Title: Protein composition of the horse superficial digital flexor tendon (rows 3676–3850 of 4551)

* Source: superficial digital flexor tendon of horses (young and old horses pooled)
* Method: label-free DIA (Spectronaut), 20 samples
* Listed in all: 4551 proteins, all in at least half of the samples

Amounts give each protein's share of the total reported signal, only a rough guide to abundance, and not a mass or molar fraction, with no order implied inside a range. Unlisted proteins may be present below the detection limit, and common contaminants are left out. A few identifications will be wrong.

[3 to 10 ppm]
* A0A9L0TVP2 – Proteasome activator complex subunit 3
* ABCA6 – ATP binding cassette subfamily A member 6 [F7CQG0]
* ABCD3 – ATP binding cassette subfamily D member 3 [A0A9L0RQ85]
* ABHD11 – Protein ABHD11 [A0A5F5Q1D6]
* ACOX1 – Acyl-coenzyme A oxidase [F6TRZ0]
* ACTR10 – Actin related protein 10 [A0A5F5PR33]
* ADGRA2 – Adhesion G protein-coupled receptor A2 [F7DKF8]
* AKAP13 – A-kinase anchoring protein 13 [A0A3Q2HKW2]
* ARHGAP24 – Uncharacterized protein [A0A3Q2HMG0]
* ARMC6 – Armadillo repeat containing 6 [F7AII9]
* ARMCX2 – Armadillo repeat containing X-linked 2 [F6XU55]
* ATG16L1 – Autophagy related 16 like 1 [A0A3Q2HDM8]
* ATG4B – Cysteine protease [F7A7R1]
* ATP23 – Mitochondrial inner membrane protease ATP23 [F7BUU7]
* B3GNT9 – Hexosyltransferase [A0A9L0RVB3]
* BAIAP2 – Brain-specific angiogenesis inhibitor 1-associated protein 2 [A0A3Q2IGU2]
* CALHM5 – Calcium homeostasis modulator family member 5 [F6U6K7]
* CAMK2G – calcium/calmodulin-dependent protein kinase [A0A3Q2ILE3]
* CAMKK2 – Calcium/calmodulin dependent protein kinase kinase 2 [A0A3Q2HI52]
* CASP7 – Caspase 7 [A0A9L0RNV4]
* CCDC141 – Coiled-coil domain containing 141 [A0A3Q2H3Q9]
* CD48 – CD48 molecule [A0A9L0TCZ0]
* CDC42BPB – non-specific serine/threonine protein kinase [A0A3Q2GUN0]
* CDH1 – Cadherin-1 [A0A5F5PQI6]
* CHAMP1 – Chromosome alignment maintaining phosphoprotein 1 [F6YFD8]
* CLIC5 – Chloride intracellular channel protein [A0A3Q2I8W6]
* CLPTM1 – CLPTM1 regulator of GABA type A receptor forward trafficking [F6PL42]
* CLSTN1 – Calsyntenin 1 [F7CPZ3]
* CNOT3 – CCR4-NOT transcription complex subunit 3 [A0A3Q2I9W3]
* CPM – Carboxypeptidase M [F7DMA1]
* CRISPLD2 – Cysteine rich secretory protein LCCL domain containing 2 [F6SS57]
* CSGALNACT2 – Hexosyltransferase [A0A9L0RNZ7]
* CSNK2A2 – Casein kinase 2 alpha 2 [F6ZR68]
* CTTNBP2NL – CTTNBP2 N-terminal like [F7DQH8]
* CUL5 – Cullin-5 [A0A9L0RFW6]
* DHRS1 – Dehydrogenase/reductase 1 [F6Q1B4]
* DNAJC2 – DnaJ homolog subfamily C member 2 [A0A3Q2HJ99]
* DOCK1 – Dedicator of cytokinesis 1 [A0A9L0SV78]
* DQA – MHC class II DQ-alpha chain [A0A3Q2KLS0]
* DSG1 – Desmoglein 1 [A0A9L0QYD5]
* DST – Dystonin [A0A3Q2HLS8]
* EFL1 – Elongation factor like GTPase 1 [F6WUF9]
* ELP1 – Elongator complex protein 1 [A0A9L0RD68]
* EMC4 – ER membrane protein complex subunit 4 [A0A9L0SAD5]
* EMG1 – EMG1 N1-specific pseudouridine methyltransferase [A0A9L0SB07]
* EPHB3 – Ephrin type-B receptor 3 [A0A9L0RFX0]
* ERAP2 – Aminopeptidase [F6RHC5]
* FAM20B – FAM20B glycosaminoglycan xylosylkinase [A0A3Q2LMD2]
* FBXO6 – F-box protein 6 [A0A9L0RMI6]
* FDX2 – Ferredoxin-2, mitochondrial [A0A9L0RK06]
* FEN1 – Flap endonuclease 1 [F6RSE3]
* FKBP15 – peptidylprolyl isomerase [F6PHS4]
* FLG2 – Filaggrin 2 [A0A3Q2GT41]
* GAK – Cyclin G associated kinase [A0A5F5PQR8]
* GATM – Glycine amidinotransferase [F7A204]
* GCHFR – GTP cyclohydrolase 1 feedback regulatory protein [A0A9L0R6C2]
* GEMIN5 – Gem nuclear organelle associated protein 5 [F6WDM0]
* GGPS1 – Geranylgeranyl diphosphate synthase 1 [F6SQ75]
* GK – glycerol kinase [A0A3Q2HIQ2]
* GLTP – Glycolipid transfer protein [A0A3Q2GX36]
* GNAO1 – Guanine nucleotide-binding protein G(o) subunit alpha [A0A3Q2LGA4]
* GPALPP1 – GPALPP motifs-containing protein 1 [F6WTF9]
* GPC6 – Glypican 6 [A0A9L0R2R5]
* GRWD1 – Glutamate rich WD repeat containing 1 [F7CC43]
* GSK3A – [tau protein] kinase [A0A9L0RES3]
* H6PD – Hexose-6-phosphate dehydrogenase/glucose 1-dehydrogenase [F6UHB1]
* HDAC4 – Histone deacetylase [A0A9L0S8N2]
* IFT27 – Intraflagellar transport 27 [F7BTA0]
* IGF1R – Tyrosine-protein kinase receptor [A0A9L0RY64]
* ILKAP – protein-serine/threonine phosphatase [A0A3Q2HJ42]
* IMPACT – Protein IMPACT [F7CJV0]
* INPP4B – Inositol polyphosphate-4-phosphatase type II B [F7DBC5]
* IRF2BP1 – Interferon regulatory factor 2 binding protein 1 [A0A3Q2HPG0]
* ITGA11 – Integrin subunit alpha 11 [A0A3Q2HXW0]
* KCNMA1 – Calcium-activated potassium channel subunit alpha-1 [F6RV70]
* KLF4 – KLF transcription factor 4 [A0A9L0T047]
* KPNA4 – Karyopherin subunit alpha 4 [A0A3Q2HJ18]
* LOC100050034 – Lipocalin/cytosolic fatty-acid binding domain-containing protein [A0A9L0RS75]
* LOC100052081 – GB1/RHD3-type G domain-containing protein [A0A5F5PZ45]
* LOC100060734 – Sushi domain-containing protein [A0A9L0T509]
* LOC100070567 – Ig-like domain-containing protein [F6YCJ3]
* LRPPRC – Leucine rich pentatricopeptide repeat containing [F6YN63]
* MACROH2A2 – Core histone macro-H2A [A0A9L0RWX6]
* MAD1L1 – Mitotic arrest deficient 1 like 1 [A0A3Q2HWV7]
* MAX – Protein max [A0A3Q2HFZ5]
* MON2 – Protein MON2 homolog [A0A3Q2LF65]
* MRPL43 – Large ribosomal subunit protein mL43 [A0A3Q2KUL4]
* MRPL46 – Large ribosomal subunit protein mL46 [A0A9L0S493]
* MRPL50 – Large ribosomal subunit protein mL50 [A0A9L0R3C9]
* MST1 – Macrophage stimulating 1 [A0A9L0S9Z6]
* MYCT1 – MYC target 1 [A0A9L0RBB6]
* NBN – Nibrin [A0A9L0T662]
* NEBL – Nebulette [F7CK56]
* NELFE – Negative elongation factor E [A0A5F5PTX2]
* NGEF – Neuronal guanine nucleotide exchange factor [A0A9L0RR23]
* NPNT – Nephronectin [A0A5F5PK41]
* NT5DC2 – 5'-nucleotidase domain containing 2 [A0A3Q2ICF7]
* OCRL – phosphoinositide 5-phosphatase [A0A9L0RZ93]
* PCK2 – phosphoenolpyruvate carboxykinase (GTP) [A0A9L0R2R6]
* PCYT2 – ethanolamine-phosphate cytidylyltransferase [F6QCD9]
* PEX11B – Peroxisomal biosis factor 11 beta [A0A5F5PVY7]
* PI4K2A – Phosphatidylinositol 4-kinase type 2 [A0A9L0TCR9]
* PLCB4 – 1-phosphatidylinositol 4,5-bisphosphate phosphodiesterase [A0A5F5PP52]
* PLEK – Pleckstrin [A0A9L0RDB8]
* PLOD2 – procollagen-lysine 5-dioxygenase [A0A3Q2IH91]
* PLRG1 – Pleiotropic regulator 1 [A0A3Q2I9L3]
* POLDIP3 – DNA polymerase delta interacting protein 3 [A0A9L0TU13]
* PPFIA1 – PTPRF interacting protein alpha 1 [H9H035]
* PPM1L – protein-serine/threonine phosphatase [A0A9L0SA46]
* PPP1R3D – Protein phosphatase 1 regulatory subunit [F6QWR4]
* PRKRA – Protein activator of interferon induced protein kinase EIF2AK2 [F6YKN4]
* PRPH – Peripherin [F7DQ79]
* PSMD10 – Proteasome 26S subunit, non-ATPase 10 [F6V2T7]
* PTGS1 – Prostaglandin G/H synthase 1 [F7BQR7]
* PTPRM – protein-tyrosine-phosphatase [A0A3Q2GYC1]
* QRICH1 – Glutamine rich 1 [F7DLK0]
* RABGAP1 – RAB GTPase activating protein 1 [F7A5V9]
* RABGEF1 – RAB guanine nucleotide exchange factor 1 [F6R2C8]
* RABL3 – RAB, member of RAS onco family like 3 [A0A9L0RVE2]
* RAP2A – Ras-related protein Rap-2 [A0A9L0SXX7]
* RBSN – Rabenosyn, RAB effector [F6Y239]
* RCSD1 – RCSD domain containing 1 [A0A9L0S1M4]
* RGS10 – Regulator of G protein signaling 10 [A0A5F5PP32]
* RMND1 – Required for meiotic nuclear division 1 homolog [F6SKA3]
* RPIA – ribose-5-phosphate isomerase [A0A9L0SFL2]
* RTN1 – Reticulon [A0A9L0THI0]
* SCAF4 – SR-related CTD associated factor 4 [F7CYU2]
* SCAMP2 – Secretory carrier-associated membrane protein [A0A9L0RBN2]
* SDK2 – Sidekick cell adhesion molecule 2 [A0A3Q2HKU2]
* SEC14L2 – SEC14 like lipid binding 2 [F7DIB3]
* SELP – Selectin P [A0A3Q2LTH0]
* SEMA4B – Semaphorin 4B [F6UP61]
* SF3B5 – Splicing factor 3B subunit 5 [F6QIH9]
* SH3PXD2B – SH3 and PX domains 2B [A0A9L0TJR0]
* SIGLEC1 – Sialic acid binding Ig like lectin 1 [F7CN95]
* SLAIN2 – SLAIN motif family member 2 [A0A5F5Q2Z3]
* SLC2A3 – Solute carrier family 2, facilitated glucose transporter member 3 [A0A3Q2HM94]
* SLC30A9 – Proton-coupled zinc antiporter SLC30A9, mitochondrial [A0A9L0T165]
* SLC4A2 – Anion exchange protein 2 [Q6SJP2]
* SLC9A1 – Sodium/hydrogen exchanger [F7BH15]
* SMARCA2 – QLQ domain-containing protein [A0A3Q2L077]
* SMNDC1 – Survival of motor neuron-related-splicing factor 30 [A0A3Q2HLD0]
* SMS – Spermine synthase [A0A9L0R8D9]
* SNW1 – SNW domain-containing protein 1 [F7ACV1]
* SNX30 – Sorting nexin-30 [F7AIV5]
* STRIP1 – Striatin-interacting protein 1 [A0A9L0T060]
* SYAP1 – Synapse associated protein 1 [A0A9L0R2X5]
* TAF15 – TATA-box binding protein associated factor 15 [F7DSE1]
* TAOK2 – non-specific serine/threonine protein kinase [A0A5F5PYI2]
* TAP1 – ABC-type antigen peptide transporter [F6TVN9]
* TNFAIP8 – Tumor necrosis factor alpha-induced protein 8 [F6U4Y1]
* TRAPPC13 – Trafficking protein particle complex subunit 13 [F6QR15]
* TRIM25 – Tripartite motif containing 25 [F6TYY3]
* TSKU – Tsukushi, small leucine rich proteoglycan [F7ABP9]
* TSPAN15 – Tetraspanin 15 [A0A3Q2H4W4]
* TSPAN4 – Tetraspanin 4 [F6PHG7]
* TUBGCP2 – Gamma-tubulin complex component [F7AV85]
* TXNDC9 – Thioredoxin domain-containing protein 9 [F6WN63]
* UBA3 – NEDD8-activating enzyme E1 catalytic subunit [A0A3Q2I7X7]
* UBAP2L – Ubiquitin associated protein 2 like [F6V7P0]
* UBE2Q1 – Ubiquitin conjugating enzyme E2 Q1 [A0A9L0TB67]
* UBE3A – Ubiquitin-protein ligase E3A [A0A9L0TDY6]
* UBQLN4 – Ubiquilin 4 [A0A5F5Q2R0]
* UBR4 – Ubiquitin protein ligase E3 component n-recognin 4 [A0A3Q2GTB7]
* UHRF2 – E3 ubiquitin-protein ligase UHRF [A0A9L0RUW8]
* UQCC1 – Ubiquinol-cytochrome c reductase complex assembly factor 1 [A0A9L0RRQ9]
* USF2 – Upstream transcription factor 2, c-fos interacting [F6W2U5]
* VPS18 – Vacuolar protein sorting-associated protein 18 homolog [F6XQ61]
* WARS2 – tryptophan--tRNA ligase [F6YDJ3]
* XPOT – Exportin-T [A0A9L0S6G3]
* XRCC6 – X-ray repair cross complementing 6 [A0A9L0T295]
* XRN2 – 5'-3' exoribonuclease [F6UH56]
* ZBTB20 – Zinc finger and BTB domain containing 20 [A0A5F5Q2K9]
* ZBTB8OS – Protein archease [A0A9L0SWD0]
* ZC2HC1A – Zinc finger C2HC domain-containing protein 1A [A0A9L0T4T1]